# ATG7, Ubiquitin-like modifier-activating enzyme ATG7 in Saccharomyces cerevisiae

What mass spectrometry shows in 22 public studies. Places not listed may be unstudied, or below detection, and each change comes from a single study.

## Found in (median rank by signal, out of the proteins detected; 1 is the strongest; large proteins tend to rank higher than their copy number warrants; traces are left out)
meiotic cells  #850 of 2600 (1 study)
cultured cells  #2100 of 3800 (14 studies, middle half 1400 to 2600)

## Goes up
tunicamycin (4 h) vs untreated, in wild-type Saccharomyces cerevisiae cells grown in SCD medium: 2.9× (n=4)
nitrogen limitation (C/N 30) vs carbon limitation, in Saccharomyces cerevisiae chemostat cultures at dilution rate 0.2 per hour: 1.8× (n=2)
nitrogen limitation (C/N 50) vs carbon limitation, in Saccharomyces cerevisiae chemostat cultures at dilution rate 0.2 per hour: 2.4× (n=2)
nitrogen limitation (C/N 115) vs carbon limitation, in Saccharomyces cerevisiae chemostat cultures at dilution rate 0.2 per hour: 2.1× (n=2)
ups1Δ vs wild type, in Saccharomyces cerevisiae cells grown in synthetic complete glucose medium: 1.8× (n=4)
Zeocin vs untreated, in wild-type cells, in chromatin fraction of alpha-factor G1-arrested Saccharomyces cerevisiae cells: 1.3× (n=3)
5 h vs 0 h in sporulation medium, in diploid SK1 budding yeast cells: 1.9× (n=3)
10 h vs 0 h in sporulation medium, in diploid SK1 budding yeast cells: 2.4× (n=3)
2 h glycerol at 37°C vs glucose, wild type, in Saccharomyces cerevisiae BY4741 cells: 1.9× (n=4)
ethanol vs glucose as carbon source, wild type, in Saccharomyces cerevisiae cells: 5.2× (n=4)

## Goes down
2 h recovery vs YPE growth, wild type, in Saccharomyces cerevisiae cells: 1.6× (n=3)